**Small molecules identified in raw mackerel by LC-MS/MS**

Raw mackerel was frozen, extracted with ethanol and analysed by reverse-phase liquid chromatography with tandem mass spectrometry in positive ion mode, within a survey of many foods. Compounds were named by library matching of fragmentation spectra, which captures only a small part of the molecules present.

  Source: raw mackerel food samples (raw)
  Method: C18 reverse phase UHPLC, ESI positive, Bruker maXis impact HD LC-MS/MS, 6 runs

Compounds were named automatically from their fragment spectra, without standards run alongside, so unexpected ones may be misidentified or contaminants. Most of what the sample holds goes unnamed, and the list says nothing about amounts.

molecule	runs_found_in
Tryptophan	6/6
Tyrosine	6/6
Histidine	5/6
Phenylalanine	3/6
Phosphocholine	2/6

The identifications include free aromatic amino acids, histidine and phosphocholine. Oily fish such as mackerel are rich in free histidine, which bacteria can convert to histamine during spoilage.